Cricetulus griseus I79_014598, Protein ERGIC-53

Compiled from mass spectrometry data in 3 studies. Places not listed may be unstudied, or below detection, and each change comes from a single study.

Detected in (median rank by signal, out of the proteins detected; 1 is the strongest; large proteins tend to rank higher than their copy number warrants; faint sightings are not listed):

  CHO-K1GS cells — rank 800 of 4700 (1 study)
  CHO-K1 cells — rank 1100 of 5000 (2 studies)

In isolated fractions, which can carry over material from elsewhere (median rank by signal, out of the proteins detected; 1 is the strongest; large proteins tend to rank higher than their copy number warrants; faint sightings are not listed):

  CHO cells, subcellular fractions pooled — rank 830 of 4600 (1 study)